**CESA6 (Probable cellulose synthase A catalytic subunit 6 [UDP-forming]), Oryza sativa [Q6YVM4]**

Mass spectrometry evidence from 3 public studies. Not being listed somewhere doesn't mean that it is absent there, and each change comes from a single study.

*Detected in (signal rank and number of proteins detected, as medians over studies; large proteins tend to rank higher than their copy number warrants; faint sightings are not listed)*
leaf [rank 3300 of 5400 (2 studies, 1200 to 5300)]
seed [rank 3900 of 6000 (1 study)]

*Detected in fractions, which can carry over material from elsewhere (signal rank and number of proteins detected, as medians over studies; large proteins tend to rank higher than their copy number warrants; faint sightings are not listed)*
leaf sheath, plasma membrane [rank 490 of 1900 (1 study)]